# A0A287ISF7 (Uncharacterized protein) in Hordeum vulgare

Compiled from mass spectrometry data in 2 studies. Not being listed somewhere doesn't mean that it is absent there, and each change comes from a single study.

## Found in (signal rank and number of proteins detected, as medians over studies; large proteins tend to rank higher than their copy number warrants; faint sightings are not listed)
- root: rank 120 of 1900 (1 study)
- shoot: rank 120 of 1800 (1 study)

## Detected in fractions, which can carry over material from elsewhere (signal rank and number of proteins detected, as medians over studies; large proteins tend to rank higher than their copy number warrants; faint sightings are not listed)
- root tip, chromosome-depleted fraction: rank 270 of 4200 (1 study)
- root tip, chromosomes: rank 620 of 3400 (1 study)